# VAMP4 – Vesicle-associated membrane protein 4, Homo sapiens [O75379]

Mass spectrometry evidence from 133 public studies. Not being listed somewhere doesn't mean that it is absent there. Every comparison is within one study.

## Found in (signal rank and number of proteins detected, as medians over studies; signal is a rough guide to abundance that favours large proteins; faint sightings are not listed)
- vertebra; #760 of 5700 (1 study)
- skull; #780 of 5100 (1 study)
- vertebra bone marrow; #1400 of 5400 (1 study)
- CD4+ T cells; #1700 of 7700 (1 study)
- sperm; #1400 of 3600 (4 studies, 1100 to 1700)
- pelvis; #1700 of 5400 (1 study)
- Huh7 cells (Homo sapiens with Dengue virus); #1100 of 1800 (1 study)
- neurons; #2100 of 5800 (1 study)
- head and neck squamous cell carcinoma tumor; #2900 of 9200 (1 study)
- pelvis bone marrow; #2200 of 5500 (1 study)
- double-positive cells; #2300 of 5800 (1 study)
- bone marrow plasma cells; #2000 of 3900 (1 study)
- SEM cells; #3000 of 8100 (1 study)
- 3D bone model; #1900 of 3300 (1 study)
- soleus muscle; #2600 of 5800 (1 study)
- peripheral blood mononuclear cells; #2800 of 6600 (1 study)
- iPSC-derived midbrain dopaminergic neurons; #3000 of 6800 (2 studies, 2600 to 3300)
- K562 cells; #3300 of 7000 (5 studies, 2600 to 5200)
- TT cells; #3600 of 8100 (1 study)
- skull bone marrow; #2700 of 4300 (1 study)
- KCNR cells; #3900 of 8700 (1 study)
- AMO-1 cells; #3200 of 5300 (1 study)
- dentate gyrus; #3200 of 4900 (1 study)
- HMy2.C1R cells; #4000 of 7700 (1 study)
- iPSC-derived dopaminergic neurons; #4300 of 8800 (1 study)
- mobilized peripheral blood CD34+ cells; #4200 of 8300 (1 study)
- iPSC-derived midbrain progenitor cells; #3700 of 6700 (1 study)
- skin fibroblasts; #3100 of 4500 (1 study)
- NB1 cells; #4200 of 8300 (2 studies, 3900 to 4500)
- iPSC-derived cortical neurons; #3100 of 4600 (1 study)
- MAST109 cells; #4400 of 8700 (1 study)
- liver; #3200 of 4700 (3 studies, 2200 to 3600)
- Mast97 cells; #4400 of 8700 (1 study)
- MDA-MB-231 cells; #4200 of 7800 (4 studies, 3100 to 6000)
- A375 cells; #3400 of 5200 (1 study)
- leukemic stem/progenitor cells; #4200 of 7800 (1 study)
- stem cell-derived islets; #3300 of 4700 (1 study)
- SK-N-BE(2) cells; #3600 of 5600 (1 study)
- iPSC-derived neurons; #4200 of 7400 (2 studies, 3800 to 4600)
- MD55A3 cells; #4300 of 7700 (1 study)
- cultured adipocytes; #3800 of 6000 (1 study)
- NCI-H929 cells; #4600 of 8500 (1 study)
- dermal fibroblasts; #3800 of 5800 (2 studies, 3700 to 3800)
- foreskin fibroblasts; #4700 of 8800 (1 study)
- monocyte-derived macrophages; #3800 of 5800 (1 study)
- temporal cortex; #3700 of 5300 (1 study)
- differentiated neural progenitor cells; #3900 of 5900 (1 study)
- PC-3 cells; #4200 of 7000 (2 studies, 3400 to 5000)
- prefrontal cortex; #4700 of 8500 (1 study)
- mesangial cells; #4200 of 6800 (1 study)
- mesenchymal stem cells; #4300 of 6800 (1 study)
- IMR-90 cells; #4500 of 7500 (1 study)
- neural progenitor cells; #3900 of 5700 (1 study)
- SET-2 cells; #4000 of 5900 (1 study)
- A549 cells; #4300 of 6400 (1 study)
- A549 cells (Homo sapiens with Simian adenovirus Y25 with Severe acute respiratory syndrome coronavirus 2); #4300 of 6400 (1 study)
- SH-SY5Y cells; #5000 of 8700 (3 studies, 3600 to 5900)
- hepatic stellate cells; #4300 of 6400 (1 study)
- MCF10A cells; #4800 of 7800 (2 studies, 4100 to 5400)
- HEK293T cells; #4400 of 6400 (5 studies, 3400 to 6200)
- microglia; #4700 of 7200 (1 study)
- induced neurons; #5200 of 8700 (2 studies, 4600 to 5700)
- induced pluripotent stem cells; #5000 of 7900 (2 studies, 4800 to 5100)
- colorectal tumor; #5700 of 10000 (1 study)
- MCF7 and T47D cells; #5000 of 7400 (1 study)
- embryoid bodies; #5500 of 8900 (1 study)
- pancreatic neuroendocrine neoplasm; #4900 of 7000 (1 study)
- HAP1 cells; #5000 of 7100 (1 study)
- HT-1080 cells; #5700 of 8900 (1 study)
- hippocampal graft (Homo sapiens with Mus musculus); #5300 of 7600 (1 study)
- T-REx-293 cells; #5800 of 8900 (1 study)
- prostate cancer cells; #6100 of 9600 (1 study)
- Jurkat cells; #5800 of 8800 (2 studies, 5300 to 6300)
- JJN-3 cells; #5700 of 8400 (1 study)
- MIA PaCa-2 cells; #5800 of 8600 (1 study)
- NALM-6 cells; #5700 of 8100 (1 study)
- embryonic stem cells; #6200 of 9200 (2 studies, 5800 to 6600)
- lung; #6600 of 9800 (2 studies, 5800 to 7500)

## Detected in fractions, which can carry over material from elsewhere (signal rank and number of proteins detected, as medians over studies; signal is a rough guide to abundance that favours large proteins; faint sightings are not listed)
- NB-EBC1 cells, plasma membrane; #690 of 5000 (1 study)
- ARPE-19 cells, late endosomes; #500 of 2400 (1 study)
- NGP cells, plasma membrane; #880 of 5500 (1 study)
- IMR-5 cells, plasma membrane; #880 of 4500 (1 study)
- K562 cells, lysosomes; #830 of 3700 (1 study)
- HEK293T cells, REEP5-positive ER membrane vesicles; #840 of 3700 (1 study)
- SH-SY5Y cells, plasma membrane; #970 of 4600 (1 study)
- Kelly cells, plasma membrane; #920 of 3400 (1 study)
- neuroblastoma xenograft, plasma membrane; #1200 of 4300 (1 study)
- A549 cells, late endosomes (Homo sapiens with Influenza A virus); #1500 of 7200 (1 study)
- NLF cells, plasma membrane; #1200 of 4300 (1 study)
- HEK293T cells, microsomes; #1700 of 6400 (1 study)

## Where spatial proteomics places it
- Golgi apparatus, including endosome and lysosome; HCC827 cells, MCF7 cells, NCI-H322 cells, U251 cells
- golgi apparatus; liver

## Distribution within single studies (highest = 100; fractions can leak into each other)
- central nervous system cancer cell lines 100, skin cancer cell lines 74, kidney cancer cell lines 70, pancreas cancer cell lines 70, down to prostate cancer cell lines 39
- foreskin fibroblasts 100, embryoid bodies 65, embryonic stem cells 52
- COG-LL-402h cells 100, MN-60 cells 91, 380 cells 83, Kasumi-2 cells 83, down to COG-LL-394h cells 35
- TT cells 100, SU.86.86 cells 22, COR-L24 cells 16, KYSE-270 cells 13
- SNU-387 cells 100, PH5CH hepatocytes 64, Hep3B cells 32, PLC/PRF/5 cells 28, down to HepG2 cells 3
- SNU-387 cells 100, PH5CM-LTb1 cells 75, PH5CH-LTm cells 67, PH5CH cells 65, down to HepG2 cells 4
- fractions of HEK293T cells: REEP5-positive ER membrane vesicles 100, microsomes 62, whole 14
- fractions of HEK293T cells: microsomes 100, SEC61b-positive ER membrane vesicles 77, whole 26

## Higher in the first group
- CB039 (24 h) vs DMSO — human HCT-116 colon cancer cells — 1.8x (n=4)
- indisulam (24 h) vs DMSO — human HCT116 cells — 2.4x (n=6)
- cysteine-free medium vs complete medium (24 h) — human HEK293T cells — 1.8x (n=4)
- Torin2 (24 h) vs DMSO — human HMC3 microglial cells — 2.3x (n=3)
- Inflachromene (5 days) vs untreated — proliferative early-passage human IMR90 lung fibroblasts — quantified only in Inflachromene (n=3)
- DMAG-17 (3 days) vs untreated — proliferative early-passage human IMR90 lung fibroblasts — 2.5x (n=3)
- day 2 vs day 0 of neuronal differentiation — H9 human embryonic stem cells differentiating into induced neurons by NGN2 induction — 1.5x (n=2)
- day 4 vs day 0 of neuronal differentiation — H9 human embryonic stem cells differentiating into induced neurons by NGN2 induction — 1.6x (n=2)
- day 6 vs day 0 of neuronal differentiation — H9 human embryonic stem cells differentiating into induced neurons by NGN2 induction — 1.5x (n=2)
- day 8 vs day 0 of neuronal differentiation — H9 human embryonic stem cells differentiating into induced neurons by NGN2 induction — 1.5x (n=2); this study has 2 more such comparisons
- day 7 of neuronal induction vs undifferentiated iPSCs — human iPSC-derived cells carrying doxycycline-inducible NGN2, cultured feeder-free — 2.1x (n=3)
- day 14 of neuronal induction vs undifferentiated iPSCs — human iPSC-derived cells carrying doxycycline-inducible NGN2, cultured feeder-free — 1.9x (n=3)
- JC polyomavirus infection (day 21) vs mock infection — small extracellular vesicles from the supernatant of human iPSC-derived astrocytes — 2.2x (n=4)
- iPSC-derived endothelial cells (day 21) vs undifferentiated iPSCs — human iPSC-derived endothelial cells vs human induced pluripotent stem cells — 2.6x (n=3)
- day 3 of neuronal differentiation vs undifferentiated iPSCs — human KOLF2.1J iPSCs differentiated into neurons in culture — 2x (n=5)
- day 7 of neuronal differentiation vs undifferentiated iPSCs — human KOLF2.1J iPSCs differentiated into neurons in culture — 1.9x (n=5)
- day 10 of neuronal differentiation vs undifferentiated iPSCs — human KOLF2.1J iPSCs differentiated into neurons in culture — 2.1x (n=5)
- day 14 of neuronal differentiation vs undifferentiated iPSCs — human KOLF2.1J iPSCs differentiated into neurons in culture — 2.4x (n=5); this study has 2 more such comparisons
- MYLIP knockdown vs non-targeting control — lysosomes isolated by Lyso-IP from human K562 CRISPRi cells (total lysosomal extract) — 1.5x (n=3)
- CL1-5 cell line vs CL1-0 cell line — membrane proteins from human lung adenocarcinoma cell lines — 1.8x (n=3)
- DOT1L inhibitor plus EZH2 inhibitor vs DMSO — human OCI-Ly8 diffuse large B cell lymphoma cells — 1.6x (n=4)
- TBXT-inhibiting DARPin D4 vs control DARPin E3_5, both with non-targeting sgRNA — human UM-Chor1 chordoma cells expressing Cas9 — 1.5x (n=3)

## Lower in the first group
- gemcitabine (20 nM, 24 h) vs untreated — human A375 melanoma cells — 1.7x (n=3)
- adrenocortical tumour vs normal adrenal tissue — adrenal gland tissue from children — 5.1x (n=32)
- EBV infection (7 days) vs uninfected — primary B cells isolated from human peripheral blood and cultured — 1.7x (n=3)
- development group (neonates and infants) vs children and adults — brain microvessels isolated from post-mortem human cortex — 1.8x (n=10)
- FBL knockdown vs scrambled control, 96 h — cultured human cells — 1.3x (n=3)
- HSV-1 infection 36 h vs 0 h — human gingival fibroblasts cultured in vitro — 1.9x (n=3)
- HSV-1 infection 48 h vs 0 h — human gingival fibroblasts cultured in vitro — 1.6x (n=3)
- HSV-1 infection 72 h vs 0 h — human gingival fibroblasts cultured in vitro — 1.8x (n=3)
- YRDC knockdown vs control knockdown, both in high threonine medium — human GSC456 glioblastoma stem cells — 1.3x (n=4)
- FOXRED1 knockout vs wild type — human HEK293T cells — 2.4x (n=3)
- induced hepatocytes vs iPSCs, both control — induced hepatocytes differentiated from human iPSCs in culture vs human induced pluripotent stem cells — quantified only in iPSC control (n=5)
- iPSC 201B7 vs parental dermal fibroblasts — human induced pluripotent stem cells 201B7 vs human dermal fibroblasts HDF1388 in culture — 2.1x (n=3)
- long-term estrogen-deprived (LTED) cells in their own estrogen-free medium vs parental cells in normal medium — human MCF7 breast cancer cells — 1.5x (n=3)
- long-term estrogen deprivation vs parental regular medium — human MCF7 breast cancer cells — 1.5x (n=3)
- signet ring carcinoma cells vs non-cancerous epithelial cells — laser-microdissected cells from formalin-fixed prostate tissue of a patient with signet ring cell carcinoma — 2.5x (n=3)

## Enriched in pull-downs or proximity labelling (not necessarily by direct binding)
- FLAG-ACAD11 pull-down vs empty vector control pull-down — anti-FLAG pull-downs from human HEK293 cells — 4.2x (n=5)
- Kir2.1 wild-type BioID vs transmembrane control BioID — BirA*-FLAG bait BioID streptavidin pull-downs from human Flp-In T-REx 293 cells — 12x (n=3)
- Kir2.1 Δ314-315 mutant BioID vs transmembrane control BioID — BirA*-FLAG bait BioID streptavidin pull-downs from human Flp-In T-REx 293 cells — 32x (n=3)
- EGFP-MAST1 truncation mast168 pull-down vs EGFP alone — GFP-Trap pull-downs from human HEK293 cells overexpressing EGFP-tagged constructs — quantified only in MAST1 trunc 168 (n=3)
- TurboID-TMEM192 vs cytosolic TurboID-NES, both after starvation and replenishment — streptavidin pull-downs of biotinylated proteins from human Flp-In T-REx 293 cells expressing TurboID fusions — quantified only in TMEM192 replenished (n=3)
- ZDHHC15(Y184G) vs wild-type ZDHHC15, both labelled with 20-cPr probe — probe-labelled, click-enriched proteins from human HEK293T cells overexpressing ZDHHC15 — quantified only in Y184G mutant (n=4)
- with hydroxylamine vs without hydroxylamine — acyl-biotin exchange pull-downs from human HEK293T cells — quantified only in with hydroxylamine (n=2)
- alk-16 labelling vs DMSO, both hydroxylamine eluted — click chemistry streptavidin pull-downs (hydroxylamine eluted) from human HEK293T cells — quantified only in alk-16 (n=3)
- lysosomal APEX2 (LAMP1) vs cytosolic APEX2 (NES) — streptavidin pull-downs of APEX2-biotinylated proteins from human HEK293T cells — 1700x (n=3)
- mEGFP-SEC22B pull-down vs mEGFP alone pull-down — GFP-Trap pull-downs from lentivirally transduced human HUVECs — quantified only in SEC22B-GFP (n=3)

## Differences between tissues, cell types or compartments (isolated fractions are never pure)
- late vs early endosomes, infected without amphotericin B — Homo sapiens A549 cells — 2.9x higher (n=3)
- membrane/organelle fraction vs cytosol, resting cells — Homo sapiens CD4+ T cells — 4.9x higher (n=3)
- foreskin fibroblasts vs HS980 embryonic stem cells — Homo sapiens — 1.9x higher (n=3)
- microsomes vs cell lysate — human HEK293T cells expressing cleavable epitope-tagged REEP5 — 4x higher (n=3)
- microsomes vs cell lysate — human HEK293T cells expressing cleavable epitope-tagged SEC61b — 3.7x higher (n=3)
- HepG2 cells vs PH5CH hepatocytes — Homo sapiens — 19x lower (n=3)
- HLE cells vs PH5CH hepatocytes — Homo sapiens — 4.5x lower (n=3)
- MoVes vs small EVs — extracellular vesicles from human MDA-MB-231 breast cancer cells — 2.4x lower (n=3)
- hSYN1::dTomato+ neurons vs SOX2::EGFP+ progenitors at day 40 — Homo sapiens — 2.9x higher (n=3)
- hSYN1::dTomato+ neurons vs SOX2::EGFP+ progenitors at day 60 — Homo sapiens — 1.8x higher (n=3)
- skull vs pelvis — Homo sapiens — 1.9x higher (n=15)

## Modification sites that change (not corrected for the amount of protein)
- S17 phosphorylation (O75379): CT45 siRNA vs control siRNA, untreated — human 59M ovarian cancer cells — 1.6x higher (n=4)
- S17 phosphorylation (O75379): CRP-XL (10 µg/ml, 5 min) vs resting — washed blood platelets from healthy adult volunteers — 1.9x higher (n=5)
- S17 phosphorylation (O75379): copanlisib plus subasumstat (24 h) vs vehicle control (24 h) — human pancreatic ductal adenocarcinoma cells — 4.1x higher (n=3)
- S20 phosphorylation (O75379): CT45 siRNA vs control siRNA, untreated — human 59M ovarian cancer cells — 1.6x higher (n=4)
- S30 phosphorylation (O75379): CRP-XL (10 µg/ml, 5 min) vs resting — washed blood platelets from healthy adult volunteers — 1.4x lower (n=5)
- S30 phosphorylation (O75379): copanlisib plus subasumstat (24 h) vs vehicle control (24 h) — human pancreatic ductal adenocarcinoma cells — 1.7x higher (n=3)
- S30 phosphorylation (O75379): DYRK1A(WT)-SFB overexpression vs parental — human RPE-1 retinal pigment epithelial cells — 1.5x higher (n=4)
- S30 phosphorylation (O75379): kinase-dead DYRK1A(K188R)-SFB vs wild-type DYRK1A-SFB overexpression — human RPE-1 retinal pigment epithelial cells — 1.6x lower (n=4)
- S30 phosphorylation (O75379): differentiated adipocytes (solvent) vs preadipocytes — differentiated human SGBS adipocytes at day 12 vs human SGBS preadipocytes — 2.5x higher (n=4)
- S30 phosphorylation (O75379): SCF (30 min) vs untreated — human skin-derived mast cells cultured from skin — 5.6x higher (n=3)
- S30 phosphorylation (O75379): SCF (30 min) vs untreated — human skin-derived mast cells cultured from foreskin tissue — 5.6x higher (n=3)
- S30 phosphorylation (O75379): 10 µM ALGERNON (72 h) vs untreated — human U251 glioblastoma cells — 1.9x lower (n=4)
- S88 phosphorylation (O75379): copanlisib (24 h) vs vehicle control (24 h) — human pancreatic ductal adenocarcinoma cells — 1.8x higher (n=3)
- S88 phosphorylation (O75379): copanlisib plus subasumstat (24 h) vs vehicle control (24 h) — human pancreatic ductal adenocarcinoma cells — 2.7x higher (n=3)
- S88 and/or S90 phosphorylation (O75379): CT45 siRNA vs control siRNA, untreated — human 59M ovarian cancer cells — 1.8x higher (n=4)
- S90 phosphorylation (O75379): 10% serum (10 min) vs untreated — human ML-1 cells — 1.8x higher (n=4)
- S90 phosphorylation (O75379): copanlisib plus subasumstat (24 h) vs vehicle control (24 h) — human pancreatic ductal adenocarcinoma cells — 2.6x higher (n=3)
- S92 phosphorylation (O75379): copanlisib (24 h) vs vehicle control (24 h) — human pancreatic ductal adenocarcinoma cells — 1.9x higher (n=3)
- S92 phosphorylation (O75379): copanlisib plus subasumstat (24 h) vs vehicle control (24 h) — human pancreatic ductal adenocarcinoma cells — 2.9x higher (n=3)